RPL32 – 60S ribosomal protein L32, Equus caballus

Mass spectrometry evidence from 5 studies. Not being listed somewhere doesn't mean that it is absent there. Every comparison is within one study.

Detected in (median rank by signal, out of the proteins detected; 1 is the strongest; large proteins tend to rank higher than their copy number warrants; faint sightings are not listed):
* articular cartilage	rank 220 of 3000 (1 study)
* left ventricle	rank 940 of 4500 (1 study)
* endometrium	rank 630 of 2000 (1 study)
* right atrium	rank 970 of 4800 (1 study)
* right ventricle	rank 990 of 4600 (1 study)
* left atrium	rank 1000 of 4500 (1 study)
* myofibroblasts	rank 920 of 3200 (1 study)
* deep digital flexor tendon	rank 1700 of 3900 (1 study)
* superficial digital flexor tendon	rank 2000 of 4600 (1 study)
* common digital extensor tendon	rank 2100 of 3800 (1 study)

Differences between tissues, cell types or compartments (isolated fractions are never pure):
* Equus caballus; deep digital flexor tendon vs common digital extensor tendon: 1.6-fold higher (n=19)